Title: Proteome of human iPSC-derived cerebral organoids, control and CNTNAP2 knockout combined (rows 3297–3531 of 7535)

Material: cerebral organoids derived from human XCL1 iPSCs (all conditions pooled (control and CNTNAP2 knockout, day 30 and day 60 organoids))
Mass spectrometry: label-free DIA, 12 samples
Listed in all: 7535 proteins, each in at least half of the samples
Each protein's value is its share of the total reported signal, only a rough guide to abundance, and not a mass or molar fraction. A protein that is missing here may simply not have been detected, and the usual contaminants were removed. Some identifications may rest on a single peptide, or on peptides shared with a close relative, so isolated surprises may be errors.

3297. AKAP2  25 ppm, seen in 11 of 12
3298. TPX2 – Targeting protein for Xklp2 [Q9ULW0]  25 ppm
3299. C11orf54 – Ester hydrolase C11orf54 [Q9H0W9]  25 ppm
3300. RRAS2 – Ras-related protein R-Ras2 [P62070]  25 ppm
3301. FYN – Tyrosine-protein kinase Fyn [P06241]  25 ppm
3302. CHPF – Chondroitin sulfate synthase 2 [Q8IZ52]  25 ppm, seen in 11 of 12
3303. AAR2 – Protein AAR2 homolog [Q9Y312]  25 ppm
3304. NUDCD3 – NudC domain-containing protein 3 [Q8IVD9]  25 ppm
3305. SRPK1 – SRSF protein kinase 1 [Q96SB4]  25 ppm
3306. LLPH – Protein LLP homolog [Q9BRT6]  25 ppm
3307. CDH11 – Cadherin-11 [P55287]  25 ppm
3308. SNTB2 – Beta-2-syntrophin [Q13425]  25 ppm
3309. RRM2 – Ribonucleoside-diphosphate reductase subunit M2 [P31350]  25 ppm
3310. PIP5K1A – Phosphatidylinositol 4-phosphate 5-kinase type-1 alpha [Q99755]  25 ppm
3311. TFIP11 – Tuftelin-interacting protein 11 [Q9UBB9]  25 ppm
3312. RANBP9 – Ran-binding protein 9 [Q96S59]  25 ppm
3313. SRL – Sarcalumenin [Q86TD4]  25 ppm, seen in 9 of 12
3314. ACY1 – Aminoacylase-1 [Q03154]  25 ppm
3315. PNPO – Pyridoxine-5'-phosphate oxidase [Q9NVS9]  25 ppm
3316. VARS2 – Valine--tRNA ligase, mitochondrial [Q5ST30]  25 ppm
3317. SNRPF – Small nuclear ribonucleoprotein F [P62306]  25 ppm
3318. EIF2B5 – Translation initiation factor eIF2B subunit epsilon [Q13144]  25 ppm
3319. FLRT3 – Leucine-rich repeat transmembrane protein FLRT3 [Q9NZU0]  25 ppm
3320. GPCPD1 – Glycerophosphocholine phosphodiesterase GPCPD1 [Q9NPB8]  25 ppm
3321. TRIM24 – Transcription intermediary factor 1-alpha [O15164]  25 ppm
3322. PIGT – GPI-anchor transamidase component PIGT [Q969N2]  25 ppm
3323. HLA-A – HLA class I histocompatibility antigen, A alpha chain [P04439]  25 ppm
3324. PLTP – Phospholipid transfer protein [P55058]  25 ppm
3325. EFNB2 – Ephrin-B2 [P52799]  25 ppm
3326. NECAB2 – N-terminal EF-hand calcium-binding protein 2 [Q7Z6G3]  25 ppm
3327. RRP1 – Ribosomal RNA processing protein 1 homolog A [P56182]  25 ppm
3328. TXNDC9 – Thioredoxin domain-containing protein 9 [O14530]  24 ppm
3329. SYNGR3 – Synaptogyrin-3 [O43761]  24 ppm
3330. COA6 – Cytochrome c oxidase assembly factor 6 homolog [Q5JTJ3]  24 ppm
3331. VPS33B – Vacuolar protein sorting-associated protein 33B [Q9H267]  24 ppm
3332. RNF214 – RING finger protein 214 [Q8ND24]  24 ppm
3333. ZFYVE26 – Zinc finger FYVE domain-containing protein 26 [Q68DK2]  24 ppm, seen in 8 of 12
3334. COPS7A – COP9 signalosome complex subunit 7a [Q9UBW8]  24 ppm
3335. CAMSAP3 – Calmodulin-regulated spectrin-associated protein 3 [Q9P1Y5]  24 ppm
3336. ASS1 – Argininosuccinate synthase [P00966]  24 ppm
3337. MDP1 – Magnesium-dependent phosphatase 1 [Q86V88]  24 ppm
3338. RABL3 – Rab-like protein 3 [Q5HYI8]  24 ppm
3339. RAB3GAP1 – Rab3 GTPase-activating protein catalytic subunit [Q15042]  24 ppm
3340. SERPINE2 – Glia-derived nexin [P07093]  24 ppm
3341. RAB11FIP1 – Rab11 family-interacting protein 1 [Q6WKZ4]  24 ppm
3342. LRRFIP2 – Leucine-rich repeat flightless-interacting protein 2 [Q9Y608]  24 ppm
3343. VEZF1 – Vascular endothelial zinc finger 1 [Q14119]  24 ppm
3344. CEND1 – Cell cycle exit and neuronal differentiation protein 1 [Q8N111]  24 ppm, seen in 10 of 12
3345. BCAT2 – Branched-chain-amino-acid aminotransferase, mitochondrial [O15382]  24 ppm
3346. PHF10 – PHD finger protein 10 [Q8WUB8]  24 ppm
3347. BBS2 – BBSome complex member BBS2 [Q9BXC9]  24 ppm
3348. EPHB2 – Ephrin type-B receptor 2 [P29323]  24 ppm
3349. TRAPPC1 – Trafficking protein particle complex subunit 1 [Q9Y5R8]  24 ppm
3350. NDN – Necdin [Q99608]  24 ppm
3351. VPS13C – Intermembrane lipid transfer protein VPS13C [Q709C8]  24 ppm
3352. ARHGEF12 – Rho guanine nucleotide exchange factor 12 [Q9NZN5]  24 ppm
3353. GNE – Bifunctional UDP-N-acetylglucosamine 2-epimerase/N-acetylmannosamine kinase [Q9Y223]  24 ppm
3354. BRD4 – Bromodomain-containing protein 4 [O60885]  24 ppm
3355. TRRAP – Transformation/transcription domain-associated protein [Q9Y4A5]  24 ppm
3356. GOLGA7 – Golgin subfamily A member 7 [Q7Z5G4]  24 ppm
3357. CDK4 – Cyclin-dependent kinase 4 [P11802]  24 ppm
3358. NDUFB6 – NADH dehydrogenase [ubiquinone] 1 beta subcomplex subunit 6 [O95139]  24 ppm
3359. ATP6AP2 – Renin receptor [O75787]  24 ppm
3360. TCEAL4 – Transcription elongation factor A protein-like 4 [Q96EI5]  24 ppm
3361. UBE2H – Ubiquitin-conjugating enzyme E2 H [P62256]  24 ppm
3362. CRB2 – Protein crumbs homolog 2 [Q5IJ48]  24 ppm
3363. MICOS13 – MICOS complex subunit MIC13 [Q5XKP0]  24 ppm
3364. POMP – Proteasome maturation protein [Q9Y244]  24 ppm
3365. RFX3 – Transcription factor RFX3 [P48380]  24 ppm
3366. CHID1 – Chitinase domain-containing protein 1 [Q9BWS9]  24 ppm
3367. ZMYND11 – Zinc finger MYND domain-containing protein 11 [Q15326]  24 ppm
3368. BRD1 – Bromodomain-containing protein 1 [O95696]  24 ppm
3369. LEMD3 – Inner nuclear membrane protein Man1 [Q9Y2U8]  24 ppm
3370. RANBP6 – Ran-binding protein 6 [O60518]  24 ppm
3371. MED18 – Mediator of RNA polymerase II transcription subunit 18 [Q9BUE0]  24 ppm
3372. PES1 – Pescadillo homolog [O00541]  24 ppm
3373. MYO9B – Unconventional myosin-IXb [Q13459]  24 ppm
3374. PDPR – Pyruvate dehydrogenase phosphatase regulatory subunit, mitochondrial [Q8NCN5]  24 ppm
3375. GAB1 – GRB2-associated-binding protein 1 [Q13480]  24 ppm
3376. CKM – Creatine kinase M-type [P06732]  24 ppm, seen in 11 of 12
3377. ALKBH5 – RNA demethylase ALKBH5 [Q6P6C2]  24 ppm
3378. TTC5 – Tetratricopeptide repeat protein 5 [Q8N0Z6]  24 ppm
3379. VAMP3 – Vesicle-associated membrane protein 3 [Q15836]  24 ppm
3380. GBA  24 ppm
3381. ZNF462 – Zinc finger protein 462 [Q96JM2]  24 ppm
3382. ZNF532 – Zinc finger protein 532 [Q9HCE3]  24 ppm
3383. RNF113A – E3 ubiquitin-protein ligase RNF113A [O15541]  24 ppm
3384. ILKAP – Integrin-linked kinase-associated serine/threonine phosphatase 2C [Q9H0C8]  24 ppm
3385. RCOR3 – REST corepressor 3 [Q9P2K3]  24 ppm
3386. ACBD7 – Acyl-CoA-binding domain-containing protein 7 [Q8N6N7]  24 ppm
3387. SQSTM1 – Sequestosome-1 [Q13501]  24 ppm
3388. SLC35B2 – Adenosine 3'-phospho 5'-phosphosulfate transporter 1 [Q8TB61]  24 ppm
3389. PPHLN1 – Periphilin-1 [Q8NEY8]  24 ppm
3390. SPART – Spartin [Q8N0X7]  24 ppm
3391. FAM171A2 – Protein FAM171A2 [A8MVW0]  24 ppm
3392. PFN3 – Profilin-3 [P60673]  23 ppm
3393. DDX10 – Probable ATP-dependent RNA helicase DDX10 [Q13206]  23 ppm
3394. SYP – Synaptophysin [P08247]  23 ppm
3395. PRUNE1 – Exopolyphosphatase PRUNE1 [Q86TP1]  23 ppm
3396. CSPG4 – Chondroitin sulfate proteoglycan 4 [Q6UVK1]  23 ppm, seen in 11 of 12
3397. ISOC2 – Isochorismatase domain-containing protein 2 [Q96AB3]  23 ppm
3398. TTC27 – Tetratricopeptide repeat protein 27 [Q6P3X3]  23 ppm
3399. VPS52 – Vacuolar protein sorting-associated protein 52 homolog [Q8N1B4]  23 ppm
3400. TMEM41B – Transmembrane protein 41B [Q5BJD5]  23 ppm
3401. CSTF2T – Cleavage stimulation factor subunit 2 tau variant [Q9H0L4]  23 ppm
3402. PJA2 – E3 ubiquitin-protein ligase Praja-2 [O43164]  23 ppm
3403. BAG5 – BAG family molecular chaperone regulator 5 [Q9UL15]  23 ppm
3404. ABHD12 – Lysophosphatidylserine lipase ABHD12 [Q8N2K0]  23 ppm
3405. RUFY1 – RUN and FYVE domain-containing protein 1 [Q96T51]  23 ppm
3406. FAM177A1 – Protein FAM177A1 [Q8N128]  23 ppm
3407. MADD – MAP kinase-activating death domain protein [Q8WXG6]  23 ppm
3408. EVL – Ena/VASP-like protein [Q9UI08]  23 ppm
3409. NUFIP2 – FMR1-interacting protein NUFIP2 [Q7Z417]  23 ppm
3410. RIOX1 – Ribosomal oxygenase 1 [Q9H6W3]  23 ppm
3411. TSC22D2 – TSC22 domain family protein 2 [O75157]  23 ppm
3412. C5orf24 – UPF0461 protein C5orf24 [Q7Z6I8]  23 ppm
3413. SHMT1 – Serine hydroxymethyltransferase, cytosolic [P34896]  23 ppm
3414. SAT2 – Thialysine N-epsilon-acetyltransferase [Q96F10]  23 ppm
3415. NDUFA9 – NADH dehydrogenase [ubiquinone] 1 alpha subcomplex subunit 9, mitochondrial [Q16795]  23 ppm
3416. GCLC – Glutamate--cysteine ligase catalytic subunit [P48506]  23 ppm
3417. HIRIP3 – HIRA-interacting protein 3 [Q9BW71]  23 ppm
3418. RAMAC – RNA guanine-N7 methyltransferase activating subunit [Q9BTL3]  23 ppm
3419. AACS – Acetoacetyl-CoA synthetase [Q86V21]  23 ppm
3420. AGA – N(4)-(beta-N-acetylglucosaminyl)-L-asparaginase [P20933]  23 ppm
3421. ZNF219 – Zinc finger protein 219 [Q9P2Y4]  23 ppm
3422. RRS1 – Ribosome biogenesis regulatory protein homolog [Q15050]  23 ppm
3423. DDX24 – ATP-dependent RNA helicase DDX24 [Q9GZR7]  23 ppm
3424. DDX19A – ATP-dependent RNA helicase DDX19A [Q9NUU7]  23 ppm
3425. KIF3A – Kinesin-like protein KIF3A [Q9Y496]  23 ppm
3426. MSRB2 – Methionine-R-sulfoxide reductase B2, mitochondrial [Q9Y3D2]  23 ppm
3427. THOC5 – THO complex subunit 5 [Q13769]  23 ppm
3428. VAV2 – Guanine nucleotide exchange factor VAV2 [P52735]  23 ppm
3429. NCAPG – Condensin complex subunit 3 [Q9BPX3]  23 ppm
3430. TMED3 – Transmembrane emp24 domain-containing protein 3 [Q9Y3Q3]  23 ppm
3431. JAM2 – Junctional adhesion molecule B [P57087]  23 ppm
3432. BTAF1 – TATA-binding protein-associated factor 172 [O14981]  23 ppm
3433. PPP2CB – Serine/threonine-protein phosphatase 2A catalytic subunit beta isoform [P62714]  23 ppm
3434. ARID3A – AT-rich interactive domain-containing protein 3A [Q99856]  23 ppm, seen in 10 of 12
3435. POU3F3 – POU domain, class 3, transcription factor 3 [P20264]  23 ppm
3436. PCDHB2 – Protocadherin beta-2 [Q9Y5E7]  23 ppm
3437. POGLUT3 – Protein O-glucosyltransferase 3 [Q7Z4H8]  23 ppm
3438. GABPA – GA-binding protein alpha chain [Q06546]  23 ppm
3439. TRIM25 – E3 ubiquitin/ISG15 ligase TRIM25 [Q14258]  23 ppm
3440. MAGI1 – Membrane-associated guanylate kinase, WW and PDZ domain-containing protein 1 [Q96QZ7]  23 ppm
3441. RNASEH2A – Ribonuclease H2 subunit A [O75792]  23 ppm
3442. RBBP5 – Retinoblastoma-binding protein 5 [Q15291]  23 ppm
3443. XRCC4 – DNA repair protein XRCC4 [Q13426]  23 ppm
3444. NFS1 – Cysteine desulfurase [Q9Y697]  23 ppm
3445. EFL1 – Elongation factor-like GTPase 1 [Q7Z2Z2]  23 ppm
3446. UBXN6 – UBX domain-containing protein 6 [Q9BZV1]  23 ppm
3447. EFCAB5 – EF-hand calcium-binding domain-containing protein 5 [A4FU69]  23 ppm, seen in 8 of 12
3448. OPLAH – 5-oxoprolinase [O14841]  23 ppm
3449. GULP1 – PTB domain-containing engulfment adapter protein 1 [Q9UBP9]  23 ppm
3450. SMAP2 – Stromal membrane-associated protein 2 [Q8WU79]  23 ppm
3451. RAB9A – Ras-related protein Rab-9A [P51151]  23 ppm
3452. OSBPL2 – Oxysterol-binding protein-related protein 2 [Q9H1P3]  23 ppm
3453. SUPV3L1 – ATP-dependent RNA helicase SUPV3L1, mitochondrial [Q8IYB8]  23 ppm
3454. ANKMY2 – Ankyrin repeat and MYND domain-containing protein 2 [Q8IV38]  23 ppm
3455. PACSIN3 – Protein kinase C and casein kinase substrate in neurons protein 3 [Q9UKS6]  23 ppm
3456. ROMO1 – Reactive oxygen species modulator 1 [P60602]  23 ppm
3457. TIMM10 – Mitochondrial import inner membrane translocase subunit Tim10 [P62072]  23 ppm
3458. MRPS23 – Small ribosomal subunit protein mS23 [Q9Y3D9]  23 ppm
3459. ELP2 – Elongator complex protein 2 [Q6IA86]  23 ppm
3460. DGUOK – Deoxyguanosine kinase, mitochondrial [Q16854]  23 ppm
3461. RFK – Riboflavin kinase [Q969G6]  23 ppm
3462. SPRYD4 – SPRY domain-containing protein 4 [Q8WW59]  23 ppm
3463. TRAPPC2L – Trafficking protein particle complex subunit 2-like protein [Q9UL33]  23 ppm
3464. PRXL2B – Prostamide/prostaglandin F synthase [Q8TBF2]  23 ppm
3465. GOLGA5 – Golgin subfamily A member 5 [Q8TBA6]  23 ppm
3466. EXOSC6 – Exosome complex component MTR3 [Q5RKV6]  23 ppm
3467. DIDO1 – Death-inducer obliterator 1 [Q9BTC0]  23 ppm
3468. RPE – Ribulose-phosphate 3-epimerase [Q96AT9]  23 ppm
3469. GMDS – GDP-mannose 4,6 dehydratase [O60547]  23 ppm
3470. MRPL38 – Large ribosomal subunit protein mL38 [Q96DV4]  23 ppm
3471. REM2 – GTP-binding protein REM 2 [Q8IYK8]  23 ppm
3472. TBC1D13 – TBC1 domain family member 13 [Q9NVG8]  23 ppm
3473. CDO1 – Cysteine dioxygenase type 1 [Q16878]  23 ppm
3474. CEMIP2 – Cell surface hyaluronidase CEMIP2 [Q9UHN6]  23 ppm
3475. CUL4A – Cullin-4A [Q13619]  23 ppm
3476. ARL6IP4 – ADP-ribosylation factor-like protein 6-interacting protein 4 [Q66PJ3]  23 ppm
3477. CERS6 – Ceramide synthase 6 [Q6ZMG9]  23 ppm
3478. SLC25A10 – Mitochondrial dicarboxylate carrier [Q9UBX3]  23 ppm
3479. RFT1 – Man(5)GlcNAc(2)-PP-dolichol translocation protein RFT1 [Q96AA3]  23 ppm
3480. BIRC6 – Dual E2 ubiquitin-conjugating enzyme/E3 ubiquitin-protein ligase BIRC6 [Q9NR09]  22 ppm
3481. REEP1 – Receptor expression-enhancing protein 1 [Q9H902]  22 ppm
3482. HTRA2 – Serine protease HTRA2, mitochondrial [O43464]  22 ppm
3483. MVB12B – Multivesicular body subunit 12B [Q9H7P6]  22 ppm
3484. PRKCB – Protein kinase C beta type [P05771]  22 ppm, seen in 11 of 12
3485. MRPL9 – Large ribosomal subunit protein bL9m [Q9BYD2]  22 ppm
3486. TBC1D2B – TBC1 domain family member 2B [Q9UPU7]  22 ppm
3487. ITGAV – Integrin alpha-V [P06756]  22 ppm
3488. TMEM132A – Transmembrane protein 132A [Q24JP5]  22 ppm
3489. GSDME – Gasdermin-E [O60443]  22 ppm
3490. PAXBP1 – PAX3- and PAX7-binding protein 1 [Q9Y5B6]  22 ppm
3491. RAB8A – Ras-related protein Rab-8A [P61006]  22 ppm
3492. ZNF22 – Zinc finger protein 22 [P17026]  22 ppm
3493. INTS11 – Integrator complex subunit 11 [Q5TA45]  22 ppm
3494. WASHC4 – WASH complex subunit 4 [Q2M389]  22 ppm
3495. PANX1 – Pannexin-1 [Q96RD7]  22 ppm
3496. DMTN – Dematin [Q08495]  22 ppm
3497. SMARCA2 – SWI/SNF-related matrix-associated actin-dependent regulator of chromatin subfamily A member 2 [P51531]  22 ppm
3498. MAD1L1 – Mitotic spindle assembly checkpoint protein MAD1 [Q9Y6D9]  22 ppm
3499. SYNJ1 – Synaptojanin-1 [O43426]  22 ppm
3500. RRP8 – Ribosomal RNA-processing protein 8 [O43159]  22 ppm
3501. AP3M1 – AP-3 complex subunit mu-1 [Q9Y2T2]  22 ppm
3502. ATXN2 – Ataxin-2 [Q99700]  22 ppm
3503. SLC44A1 – Choline transporter-like protein 1 [Q8WWI5]  22 ppm
3504. YEATS2 – YEATS domain-containing protein 2 [Q9ULM3]  22 ppm
3505. KCMF1 – E3 ubiquitin-protein ligase KCMF1 [Q9P0J7]  22 ppm
3506. CRYZL1 – Quinone oxidoreductase-like protein 1 [O95825]  22 ppm
3507. SLC22A8 – Organic anion transporter 3 [Q8TCC7]  22 ppm
3508. EMC3 – ER membrane protein complex subunit 3 [Q9P0I2]  22 ppm
3509. SLC35E1 – Solute carrier family 35 member E1 [Q96K37]  22 ppm
3510. DDI2 – Protein DDI1 homolog 2 [Q5TDH0]  22 ppm
3511. SBF2 – Myotubularin-related protein 13 [Q86WG5]  22 ppm
3512. AKAP13 – A-kinase anchor protein 13 [Q12802]  22 ppm
3513. ARMC8 – Armadillo repeat-containing protein 8 [Q8IUR7]  22 ppm
3514. DCTD – Deoxycytidylate deaminase [P32321]  22 ppm
3515. PURA – Transcriptional activator protein Pur-alpha [Q00577]  22 ppm
3516. UBE2T – Ubiquitin-conjugating enzyme E2 T [Q9NPD8]  22 ppm
3517. CUTC – Copper homeostasis protein cutC homolog [Q9NTM9]  22 ppm
3518. NCDN – Neurochondrin [Q9UBB6]  22 ppm
3519. MMP2 – 72 kDa type IV collagenase [P08253]  22 ppm, seen in 9 of 12
3520. CENPC – Centromere protein C [Q03188]  22 ppm
3521. FXN – Frataxin, mitochondrial [Q16595]  22 ppm
3522. LTBP4 – Latent-transforming growth factor beta-binding protein 4 [Q8N2S1]  22 ppm
3523. TRDN – Triadin [Q13061]  22 ppm
3524. RAPGEF2 – Rap guanine nucleotide exchange factor 2 [Q9Y4G8]  22 ppm
3525. GAK – Cyclin-G-associated kinase [O14976]  22 ppm
3526. LIMCH1 – LIM and calponin homology domains-containing protein 1 [Q9UPQ0]  22 ppm
3527. MSTO1 – Protein misato homolog 1 [Q9BUK6]  22 ppm
3528. DPH5 – Diphthine methyl ester synthase [Q9H2P9]  22 ppm
3529. ISY1 – Pre-mRNA-splicing factor ISY1 homolog [Q9ULR0]  22 ppm
3530. WDR33 – pre-mRNA 3' end processing protein WDR33 [Q9C0J8]  22 ppm
3531. APBA2 – Amyloid-beta A4 precursor protein-binding family A member 2 [Q99767]  22 ppm